## Arabidopsis thaliana At4g27640 – ARM repeat superfamily protein

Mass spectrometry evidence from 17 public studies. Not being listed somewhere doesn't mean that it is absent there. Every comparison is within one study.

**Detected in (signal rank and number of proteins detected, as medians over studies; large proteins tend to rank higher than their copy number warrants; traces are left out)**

  leaf epidermis  rank 1200 of 3700 (1 study)
  root  rank 2200 of 7600 (3 studies, 1800 to 3600)
  whole plant  rank 2100 of 4900 (3 studies, 680 to 2800)
  cultured cells  rank 2200 of 5100 (2 studies, 1000 to 3300)
  seedling  rank 2200 of 4900 (8 studies, middle half 1900 to 2600)
  shoot  rank 3200 of 6100 (2 studies, 2300 to 4100)
  cell suspension culture  rank 2900 of 4800 (1 study)

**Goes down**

  carbon starvation vs control with carbon — Arabidopsis thaliana Col-0 plants — 2× (n=4)